**Mus musculus PDZ and LIM domain protein 3 (Pdlim3) [O70209]**

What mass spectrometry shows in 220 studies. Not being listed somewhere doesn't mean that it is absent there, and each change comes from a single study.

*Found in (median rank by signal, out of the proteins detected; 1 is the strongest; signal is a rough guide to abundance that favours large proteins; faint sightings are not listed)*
• large intestine [no. 130 of 7300 (1 study)]
• cecum [no. 130 of 4200 (1 study)]
• stomach [no. 190 of 7700 (3 studies, 170 to 200)]
• small mesenteric artery [no. 71 of 1100 (1 study)]
• aortic root [no. 120 of 2400 (1 study)]
• muscle [no. 180 of 3500 (3 studies, 170 to 360)]
• cardiac outflow tract [no. 260 of 6200 (1 study)]
• flexor digitorum brevis muscle [no. 140 of 1700 (1 study)]
• gastrocnemius muscle [no. 180 of 2700 (7 studies, 58 to 230)]
• superior mesenteric artery [no. 190 of 2400 (1 study)]
• quadriceps muscle [no. 230 of 3100 (3 studies, 180 to 350)]
• colon [no. 240 of 3300 (12 studies, middle half 160 to 310)]
• skeletal muscle [no. 240 of 3000 (18 studies, middle half 170 to 330)]
• triceps brachii muscle [no. 200 of 2000 (1 study)]
• rectus femoris muscle [no. 260 of 2700 (1 study)]
• extensor digitorum longus muscle [no. 290 of 3400 (2 studies, 270 to 310)]
• aorta [no. 270 of 2800 (6 studies, 91 to 410)]
• thoracic aorta [no. 340 of 4400 (2 studies, 190 to 500)]
• tibialis anterior muscle [no. 240 of 1900 (4 studies, 160 to 280)]
• skeletal muscle fibers [no. 220 of 1500 (3 studies, 140 to 790)]
• cecal submucosal edema [no. 290 of 2100 (1 study)]
• diaphragm [no. 500 of 6100 (1 study)]
• middle cerebral artery [no. 210 of 1100 (1 study)]
• soleus muscle [no. 340 of 2700 (9 studies, middle half 220 to 360)]
• colon (Mus musculus with Citrobacter rodentium) [no. 460 of 4700 (1 study)]
• prostate [no. 400 of 3100 (2 studies, 400 to 410)]
• intestinal smooth muscle [no. 240 of 960 (1 study)]
• jejunum [no. 600 of 5400 (3 studies, 300 to 1200)]
• aortic arch [no. 360 of 1900 (2 studies, 290 to 440)]
• C2C12 myotubes [no. 600 of 3700 (4 studies, 140 to 1100)]
• right atrium [no. 790 of 5500 (2 studies, 780 to 800)]
• intestine [no. 850 of 6000 (4 studies, 380 to 1300)]
• small intestine [no. 860 of 6000 (2 studies, 420 to 1300)]
• circle of Willis [no. 730 of 4000 (1 study)]
• muscle-tendon junction [no. 720 of 3400 (1 study)]
• distal colon [no. 1000 of 6000 (1 study)]
• proximal colon [no. 1100 of 5900 (1 study)]
• left atrium [no. 1100 of 5300 (2 studies, 1100 to 1200)]
• ileum (Mus musculus with Schistosoma mansoni) [no. 510 of 1100 (1 study)]
• skin [no. 1200 of 5100 (2 studies, 410 to 2000)]
• intestinal crypts [no. 1200 of 3800 (2 studies, 770 to 1600)]
• spleen [no. 1700 of 7500 (9 studies, middle half 1400 to 2800)]
• Neuro-2a cells [no. 1700 of 6900 (3 studies, 780 to 2700)]
• cortical thymic epithelial cells [no. 1100 of 2900 (1 study)]
• spermatogonia [no. 1800 of 7300 (1 study)]
• forepaw [no. 1300 of 3500 (1 study)]
• back skin [no. 1300 of 3600 (1 study)]
• colon epithelium (Mus musculus with Citrobacter rodentium) [no. 1700 of 6300 (1 study)]
• heart left ventricle [no. 910 of 1500 (3 studies, 890 to 2200)]
• ileum [no. 930 of 1600 (3 studies, 550 to 1700)]
• blood plasma [no. 1200 of 2400 (1 study)]
• forebrain [no. 2100 of 7600 (1 study)]
• glomeruli [no. 2500 of 9700 (1 study)]
• heart [no. 1700 of 4100 (25 studies, middle half 1300 to 2200)]
• gonadal adipose tissue [no. 2100 of 6400 (1 study)]
• ovary [no. 2300 of 6900 (2 studies, 2200 to 2400)]
• primary myoblasts [no. 2000 of 5000 (2 studies, 1500 to 2500)]
• muscle stem cells [no. 2100 of 5900 (2 studies, 1500 to 2700)]
• subcutaneous white adipose tissue [no. 2200 of 6100 (3 studies, 2100 to 3600)]
• lung [no. 2200 of 5800 (17 studies, middle half 1600 to 2500)]
• tendon [no. 1600 of 3000 (2 studies)]
• brown adipose tissue [no. 2300 of 6000 (5 studies, 1800 to 4400)]
• paw skin [no. 2500 of 6900 (2 studies, 1400 to 3600)]
• neuroblastoma tumor [no. 2700 of 8200 (2 studies, 1600 to 3900)]
• right ventricle [no. 2200 of 4900 (3 studies, 1800 to 2200)]
• glomerulus [no. 2700 of 7400 (2 studies, 2000 to 3500)]
• brain endothelial cells [no. 2300 of 4900 (4 studies, 1900 to 3200)]
• testis [no. 2700 of 6600 (6 studies, 1800 to 3100)]
• subcutaneous adipose tissue [no. 2600 of 6200 (2 studies, 890 to 4300)]
• neural retina [no. 2600 of 6200 (2 studies, 1700 to 3500)]
• colon epithelial cells [no. 2600 of 5800 (4 studies, 2100 to 3100)]
• intestinal epithelial cells [no. 3100 of 7300 (1 study)]
• epididymal white adipose tissue [no. 2700 of 5500 (4 studies, 2200 to 4200)]
• kidney [no. 3100 of 7100 (6 studies, 1800 to 5500)]
• retina [no. 2500 of 4600 (8 studies, middle half 1800 to 2800)]
• left ventricle [no. 2600 of 4800 (5 studies, 1600 to 2700)]
• cerebellum [no. 2900 of 6000 (3 studies, 2300 to 4200)]
• lung fibroblasts [no. 3200 of 7100 (1 study)]
• sublingual gland [no. 2400 of 3900 (1 study)]
• submandibular gland [no. 2400 of 3900 (1 study)]
• gastric epithelial cells [no. 2600 of 4400 (1 study)]
• cortical neurons [no. 4000 of 8600 (1 study)]
• visceral adipose tissue [no. 3500 of 6300 (2 studies, 1900 to 5100)]
• hippocampus [no. 3500 of 6100 (2 studies, 3500 to 3600)]
• microglia [no. 4200 of 8300 (2 studies, 3700 to 4800)]
• brain [no. 3800 of 6600 (5 studies, 2300 to 6500)]
• kidney glomerulus [no. 4500 of 8800 (1 study)]
• liver [no. 3900 of 6600 (7 studies, 2300 to 6700)]
• sciatic nerve [no. 4300 of 7000 (3 studies, 1900 to 4500)]
• adipose tissue [no. 4300 of 6500 (1 study)]

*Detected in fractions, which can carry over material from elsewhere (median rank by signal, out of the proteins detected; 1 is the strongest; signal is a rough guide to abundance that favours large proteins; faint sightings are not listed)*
• skeletal muscle, insoluble fraction [no. 130 of 1800 (1 study)]
• skeletal muscle, soluble fraction [no. 200 of 3100 (1 study)]
• skeletal muscle, myofibrillar fraction [no. 150 of 1100 (1 study)]
• gastrocnemius muscle, soluble fraction [no. 410 of 4300 (1 study)]
• skeletal muscle, cytosol [no. 360 of 1500 (1 study)]
• primary myoblasts, cytoplasm [no. 850 of 3800 (1 study)]
• brain microvessels, microvascular fragments [no. 1400 of 9100 (1 study)]
• lung, nuclear extract [no. 1600 of 7400 (1 study)]

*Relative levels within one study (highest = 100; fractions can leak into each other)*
• right atrium 100, left atrium 61, right ventricle 26, left ventricle 26
• skeletal muscle 100, muscle-tendon junction 85, tendon 26
• cerebellum 100, hippocampus 39, cerebral cortex 35
• skeletal muscle 100, large intestine 30, stomach 25, small intestine 3, down to liver 1
• paw skin 100, sciatic nerve 52, dorsal root ganglion 3

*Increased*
• colon of adult C57BL/6 mice | DSS-induced colitis vs healthy control | 1.5-fold (n=2)
• EpCAM+ colonic epithelial cells sorted from distal colon of C57BL/6 mice | C. rodentium-attached vs non-attached cells, wild-type infection at 6 dpi | 2.2-fold (n=3)
• EpCAM+ colonic epithelial cells sorted from distal colon of C57BL/6 mice | C. rodentium-attached vs non-attached cells, CRM12 infection at 6 dpi | 2.5-fold (n=3)
• mouse embryonic stem cells (E14TG2a) differentiated towards epiblast-like cells | 72 h of epiblast-like cell induction vs untreated | quantified only in 72 h (n=4)
• heart tissue of mice | heterozygous Chchd10 mutant knock-in vs wild type | 1.7-fold (n=4)
• hearts of mice | AAV wild-type Rbm20 vs PBS, in wild-type mice | 1.8-fold (n=4)
• hearts of mice | Rbm20-R636Q homozygous (DCM) vs wild type, both given PBS | 1.7-fold (n=4)
• mouse HL-1 cardiomyocyte cells | hypoxia (10% O2) 24 h vs normoxia | 2.6-fold (n=3)
• quiescent primary lung fibroblasts from mice, grown to confluence in culture | 32 °C vs 37 °C, both in 350 mOsm/l medium | 3.3-fold (n=2)
• primary myoblasts isolated from mouse gastrocnemius muscle and expanded in culture | ERK inhibitor (24 h) vs DMSO | 5.5-fold (n=3)
• neural retina of mice | AdipoR1 knockout vs wild type | quantified only in AdipoR1 KO retina (n=6)
• right ventricle of adult mice | chronic hypoxia vs standard chow diet (normoxia) | 2.2-fold (n=4)

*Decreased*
• aorta arch of adult male Ldlr-/- mice | high-fat diet vs normal chow diet | 1.9-fold (n=5)
• aorta segments of adult male Apoe-/- mice | angiotensin II infusion vs saline | 2.4-fold (n=48)
• aorta segments of adult male Ldlr-/- mice | angiotensin II infusion vs saline | 2.1-fold (n=48)
• aorta of Ldlr-deficient mice | high-fat diet vs regular chow diet, 6 months | 2.4-fold (n=4)
• aortic arch of 10-week-old mice (formalin-fixed, paraffin-embedded) | LmnaG609G/G609G progeria (Mmp13+/+) vs wild type | 1.7-fold (n=5)
• C2C12 mouse myoblast cells | Zbed6 knockout vs wild type | 3.5-fold
• decellularized extracellular matrix of colon from mice | DSS colitis day 10 vs healthy | 2.3-fold (n=5)
• decellularized extracellular matrix of colon from mice | DSS colitis day 38 vs healthy | 2.3-fold (n=5)
• gastrocnemius muscle of adult male mice | COX10 knockout vs wild type | 1.8-fold (n=3)
• mouse embryonic stem cell-derived gastruloids | 72 h vs 0 h | 1.7-fold (n=3)
• mouse embryonic stem cell-derived gastruloids | 96 h vs 0 h | quantified only in 0 h (n=3)
• mouse embryonic stem cell-derived gastruloids | 120 h vs 0 h | quantified only in 0 h (n=3)
• intestinal epithelial cells isolated from the colon of mice | wild-type Citrobacter rodentium infection vs uninfected | 1.7-fold (n=2)
• kidney of C57BL/6J mice | 4 weeks vs 1 week of age | 2.7-fold (n=10)
• tibialis anterior skeletal muscle of adult mice | p300/CBP double knockout (day 3) vs wild type | 1.4-fold (n=3)
• tibialis anterior skeletal muscle of adult mice | p300/CBP double knockout (day 5) vs wild type | 1.4-fold (n=3)
• superior mesenteric artery of 14-week-old mice | smooth muscle-specific LRP1 knockout vs wild type | 1.6-fold (n=4)

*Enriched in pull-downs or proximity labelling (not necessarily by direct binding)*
• streptavidin pull-downs of TurboID-biotinylated proteins from hippocampus-cortex of adult C57BL/6J mice expressing TurboID in neurons after 5 days of biotin in drinking water | BIN1 isoform 1-TurboID vs cytosolic TurboID proximity labeling | 2.1-fold (n=9)
• streptavidin pull-downs of TurboID-biotinylated proteins from mouse N2a neuroblastoma cells stably expressing TurboID, labelled with 50 µM biotin for 30 min | BIN1 isoform 1-TurboID vs cytosolic TurboID proximity labeling | 5.1-fold (n=3)
• streptavidin pull-downs from quadriceps muscle of adult mice | titin-BioID knock-in vs wild type | 2.8-fold (n=3)
• streptavidin pull-downs from sternocleidomastoid muscle of biotin-injected mice | neurofascin-155-TurboID proximity labelling vs no-TurboID control | 23-fold (n=2)

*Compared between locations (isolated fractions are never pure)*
• Mus musculus | isolated brain endothelial cells vs full brain tissue | 19-fold higher (n=4)
• Mus musculus | cTECs vs mTECs | 1.4-fold lower (n=3)
• laser-capture microdissected regions of mouse small intestine | crypt region (Paneth cell-enriched) vs smooth muscle | 18-fold lower (n=3)
• Mus musculus | villi vs crypts, both pair-fed | 3.2-fold lower (n=7)
• Mus musculus | kidney vs brain | 1.4-fold higher (n=2)
• Mus musculus nuclear extract | kidney vs liver, ZT4 | quantified only in Kidney ZT4 (n=3)
• Mus musculus nuclear extract | kidney vs liver, ZT7 | 5.3-fold higher (n=3)
• heart tissue of mice | left atrium vs left ventricle | 2.4-fold higher (n=3)
• Mus musculus nuclear extract | lung vs liver, ZT7 | 7.9-fold higher (n=3)
• Mus musculus nuclear extract | lung vs liver, ZT10 | 6.2-fold higher (n=3)
• heart tissue of mice | right atrium vs right ventricle | 3.8-fold higher (n=3)
• myosin-heavy-chain-immunolabeled, laser-microdissected skeletal muscle fibers from soleus and tibialis anterior of wild-type mice | type IIb vs type I fibers | 1.6-fold lower (n=15)
• myosin-heavy-chain-immunolabeled, laser-microdissected skeletal muscle fibers from soleus and tibialis anterior of wild-type mice | type IIx vs type I fibers | 1.6-fold lower (n=13)
• Mus musculus | epithelial cell-enriched fraction vs whole jejunum tissue | 4.2-fold lower (n=9)
• soleus muscle of mice, dissected into parts | tendon vs central muscle | 3.8-fold lower (n=4)
• soleus muscle of mice, dissected into parts | tendon vs muscle-tendon junction | 3.4-fold lower (n=4)

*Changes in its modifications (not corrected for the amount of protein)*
• S89 phosphorylation (O70209): quiescent primary lung fibroblasts from mice, grown to confluence in culture | 32 °C vs 37 °C, both in 350 mOsm/l medium | 1.9-fold higher (n=2)